# Chlorocebus sabaeus DOCK10, Dedicator of cytokinesis 10

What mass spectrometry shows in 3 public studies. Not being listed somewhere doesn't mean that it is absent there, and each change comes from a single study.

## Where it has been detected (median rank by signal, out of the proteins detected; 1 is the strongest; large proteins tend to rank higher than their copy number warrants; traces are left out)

- Vero E6 cells: rank 1000 of 5100 (2 studies, 340 to 1700)
- Vero E6 cells (Chlorocebus sabaeus with Severe acute respiratory syndrome coronavirus 2): rank 1100 of 5200 (2 studies, 300 to 1800)
- COS-7 cells: rank 5100 of 7900 (1 study)